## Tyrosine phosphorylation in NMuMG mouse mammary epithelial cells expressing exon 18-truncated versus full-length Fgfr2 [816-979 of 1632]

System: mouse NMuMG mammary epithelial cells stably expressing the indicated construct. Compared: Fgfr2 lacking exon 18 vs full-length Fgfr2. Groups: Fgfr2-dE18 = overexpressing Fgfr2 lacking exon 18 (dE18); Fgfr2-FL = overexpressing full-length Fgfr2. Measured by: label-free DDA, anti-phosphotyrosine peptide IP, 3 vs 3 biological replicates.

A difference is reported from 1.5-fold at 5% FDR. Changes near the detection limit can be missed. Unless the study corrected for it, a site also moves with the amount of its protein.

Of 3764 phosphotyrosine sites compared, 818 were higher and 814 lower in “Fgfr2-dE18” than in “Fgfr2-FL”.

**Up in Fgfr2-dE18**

| gene | residue | accession | factor |
| --- | --- | --- | --- |
| Nemf | Y844 | Q8CCP0 | 2.4x |
| Irs1 | Y460 | P35569 | 2.4x |
| Arhgap12 | Y373 | Q8C0D4 | 2.4x |
| Orai2 | Y26 | Q8BH10 | 2.4x |
| Sema6d | Y738 | Q76KF0 | 2.4x |
| Rock1 | Y1287 | P70335 | 2.4x |
| Blnk | Y119 | Q9QUN3 | 2.4x |
| Grk2 | Y356 | Q99MK8 | 2.4x |
| Pkp4 | Y1114 | Q68FH0 | 2.4x |
| Vdac2 | Y74 | Q60930 | 2.4x |
| Msn | Y134 | P26041 | 2.4x |
| Wdr75 | Y824 | Q3U821 | 2.4x |
| Sbf1 | Y1751 | Q6ZPE2 | 2.4x |
| Sumo1 | Y21 | P63166 | 2.4x |
| Pgd | Y242 | Q9DCD0 | 2.4x |
| Stx12 | Y9 | Q9ER00 | 2.4x |
| Frmd8 | Y423 | Q3UFK8 | 2.4x |
| Mettl13 | Y16 | Q91YR5 | 2.4x |
| Denr | Y27 | Q9CQJ6 | 2.4x |
| Map1b | Y1167 | P14873 | 2.4x |
| Lrsam1 | Y724 | Q80ZI6 | 2.4x |
| Zc3hav1 | Y77 | Q3UPF5 | 2.4x |
| Ehd4 | Y518 | Q9EQP2 | 2.4x |
| Lsm2 | Y35 | O35900 | 2.4x |
| Ssbp1 | Y99 | Q9CYR0 | 2.4x |
| Washc5 | Y664 | Q8C2E7 | 2.4x |
| Plec | Y4618 | Q9QXS1 | 2.4x |
| Pxn | Y419 | Q8VI36 | 2.4x |
| Afdn | Y1495 | Q9QZQ1 | 2.4x |
| Peak1 | Y463 | Q69Z38 | 2.4x |
| Dnajc8 | Y129 | Q6NZB0 | 2.4x |
| Nbea | Y947 | Q9EPN1 | 2.4x |
| Pitpna | Y63 | P53810 | 2.4x |
| Ubap2 | Y199 | Q91VX2 | 2.4x |
| Prdx1 | Y194 | P35700 | 2.4x |
| Lsm12 | Y8 | Q9D0R8 | 2.4x |
| Cct3 | Y359 | P80318 | 2.4x |
| Pabpc1 | Y297 | P29341 | 2.4x |
| Niban2 | Y482 | Q8R1F1 | 2.3x |
| Pabpc1 | Y382 | P29341 | 2.3x |
| Pitpna | Y94 | P53810 | 2.3x |
| Uba1 | Y60 | Q02053 | 2.3x |
| Pkp4 | Y1115 | Q68FH0 | 2.3x |
| Sema4c | Y790 | Q64151 | 2.3x |
| Slc12a7 | Y63 | Q9WVL3 | 2.3x |
| Slk | Y1223 | O54988 | 2.3x |
| Vim | Y383 | P20152 | 2.3x |
| Nmnat2 | Y287 | Q8BNJ3 | 2.3x |
| Sdc2 | Y201 | P43407 | 2.3x |
| Ctnnd1 | Y600 | P30999 | 2.3x |
| Pdcd5 | Y80 | P56812 | 2.3x |
| Psmd5 | Y490 | Q8BJY1 | 2.3x |
| Gpm6b | Y327 | P35803 | 2.3x |
| Sptbn1 | Y2248 | Q62261 | 2.3x |
| Mat2a | Y101 | Q3THS6 | 2.3x |
| Rtn4 | Y861 | Q99P72 | 2.3x |
| Caskin2 | Y336 | Q8VHK1 | 2.3x |
| Fam118b | Y307 | Q8C569 | 2.3x |
| Abr | Y854 | Q5SSL4 | 2.3x |
| Flna | Y1308 | Q8BTM8 | 2.3x |
| Dlg4 | Y580 | Q62108 | 2.3x |
| Pkp4 | Y481 | Q68FH0 | 2.3x |
| Tmem184b | Y361 | Q8BG09 | 2.3x |
| Alkbh8 | Y97 | Q80Y20 | 2.3x |
| Mkrn1 | Y97 | Q9QXP6 | 2.3x |
| Pdlim5 | Y461 | Q8CI51 | 2.3x |
| Psd3 | Y229 | Q2PFD7 | 2.3x |
| Dync1li1 | Y103 | Q8R1Q8 | 2.3x |
| Sf3a3 | Y139 | Q9D554 | 2.3x |
| Eif4h | Y12 | Q9WUK2 | 2.3x |
| A1bg | Y162 | Q19LI2 | 2.3x |
| Bzw2 | Y233 | Q91VK1 | 2.3x |
| Cnbp | Y121 | P53996 | 2.3x |
| Prpsap1 | Y40 | Q9D0M1 | 2.3x |
| Daam1 | Y401 | Q8BPM0 | 2.2x |
| Alkbh3 | Y127 | Q8K1E6 | 2.2x |
| Dazap2 | Y165 | Q9DCP9 | 2.2x |
| Slc7a11 | Y15 | Q9WTR6 | 2.2x |
| Ppp1r2 | Y76 | Q9DCL8 | 2.2x |
| Sh3bp4 | Y157 | Q921I6 | 2.2x |
| Ciapin1 | Y275 | Q8WTY4 | 2.2x |
| Dbnl | Y140 | Q62418 | 2.2x |

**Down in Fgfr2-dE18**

| gene | residue | protein id | factor |
| --- | --- | --- | --- |
| Ablim1 | Y505 | Q8K4G5 | 2.7x |
| Peak1 | Y632 | Q69Z38 | 2.7x |
| Actn1 | Y681 | Q7TPR4 | 2.7x |
| Ephb4 | Y596 | P54761 | 2.6x |
| Csnk2a2 | Y13 | O54833 | 2.6x |
| Lpp | Y245 | Q8BFW7 | 2.6x |
| Slc12a2 | Y268 | P55012 | 2.6x |
| Pkp1 | Y188 | P97350 | 2.6x |
| Myof | Y1610 | Q69ZN7 | 2.6x |
| Arhgef17 | Y410 | Q80U35 | 2.6x |
| Cpne3 | Y392 | Q8BT60 | 2.6x |
| Ablim1 | Y277 | Q8K4G5 | 2.6x |
| Tom1l1 | Y109 | Q923U0 | 2.6x |
| Tjp1 | Y1177 | P39447 | 2.6x |
| Slc12a2 | Y848 | P55012 | 2.6x |
| Krt19 | Y274 | P19001 | 2.6x |
| Uso1 | Y655 | Q9Z1Z0 | 2.6x |
| Ephb4 | Y774 | P54761 | 2.6x |
| Slc4a2 | Y229 | P13808 | 2.6x |
| Socs4 | Y27 | Q91ZA6 | 2.6x |
| Tjp1 | Y1066 | P39447 | 2.6x |
| Hgs | Y522 | Q99LI8 | 2.6x |
| Bud31 | Y97 | Q6PGH1 | 2.6x |
| Hook3 | Y708 | Q8BUK6 | 2.6x |
| Ifngr1 | Y467 | P15261 | 2.6x |
| Nck2 | Y110 | O55033 | 2.6x |
| Flna | Y775 | Q8BTM8 | 2.6x |
| Dennd2c | Y463 | Q6P9P8 | 2.6x |
| Copg2 | Y826 | Q9QXK3 | 2.6x |
| Egfr | Y729 | Q01279 | 2.6x |
| Cyfip1 | Y108 | Q7TMB8 | 2.5x |
| Epha4 | Y779 | Q03137 | 2.5x |
| Ppip5k2 | Y1070 | Q6ZQB6 | 2.5x |
| Peak1 | Y638 | Q69Z38 | 2.5x |
| Lasp1 | Y122 | Q61792 | 2.5x |
| Ppp1r7 | Y358 | Q3UM45 | 2.5x |
| Sbk1 | Y64 | Q8QZX0 | 2.5x |
| F11r | Y281 | O88792 | 2.5x |
| Cdk17 | Y203 | Q8K0D0 | 2.5x |
| Cav2 | Y27 | Q9WVC3 | 2.5x |
| Flnb | Y704 | Q80X90 | 2.5x |
| Ctnnd1 | Y217 | P30999 | 2.5x |
| Ctnnd1 | Y221 | P30999 | 2.5x |
| Rictor | Y1268 | Q6QI06 | 2.5x |
| Zfyve16 | Y1369 | Q80U44 | 2.5x |
| Zdhhc5 | Y533 | Q8VDZ4 | 2.5x |
| Kif2c | Y219 | Q922S8 | 2.5x |
| Prkab1 | Y261 | Q9R078 | 2.5x |
| Flot2 | Y348 | Q60634 | 2.5x |
| Stxbp3 | Y521 | Q60770 | 2.5x |
| Q3TQI7 | Y277 | Q3TQI7 | 2.5x |
| Ephb4 | Y590 | P54761 | 2.5x |
| Tln2 | Y1666 | Q71LX4 | 2.5x |
| Fgfr2 | Y513 | Fgfr2-Bicc1-T2A-Puro | 2.5x |
| Dcbld2 | Y727 | Q91ZV3 | 2.5x |
| Kctd12 | Y119 | Q6WVG3 | 2.4x |
| Magi3 | Y718 | Q9EQJ9 | 2.4x |
| Pde7a | Y61 | P70453 | 2.4x |
| Rabl6 | Y722 | Q5U3K5 | 2.4x |
| Fbxw11 | Y537 | Q5SRY7 | 2.4x |
| Arhgap18 | Y44 | Q8K0Q5 | 2.4x |
| Ablim1 | Y510 | Q8K4G5 | 2.4x |
| Xlr | Y107 | P05531 | 2.4x |
| Zfand6 | Y190 | Q9DCH6 | 2.4x |
| Shb | Y113 | Q6PD21 | 2.4x |
| Cavin1 | Y158 | O54724 | 2.4x |
| Plxnb2 | Y1503 | B2RXS4 | 2.4x |
| Gab2 | Y632 | Q9Z1S8 | 2.4x |
| Tk1 | Y3 | P04184 | 2.4x |
| Rpl15 | Y59 | Q9CZM2 | 2.4x |
| Mtmr10 | Y576 | Q7TPM9 | 2.4x |
| Slc12a2 | Y220 | P55012 | 2.4x |
| Gosr1 | Y149 | O88630 | 2.4x |
| Hgs | Y216 | Q99LI8 | 2.4x |
| Bmpr2 | Y325 | O35607 | 2.4x |
| Peak1 | Y662 | Q69Z38 | 2.3x |
| Dera | Y312 | Q91YP3 | 2.3x |
| Ltv1 | Y352 | Q6NSQ7 | 2.3x |
| Yes1 | Y220 | Q04736 | 2.3x |
| Cd2ap | Y88 | Q9JLQ0 | 2.3x |
| Myof | Y1457 | Q69ZN7 | 2.3x |
| Mapk9 | Y185 | Q9WTU6 | 2.3x |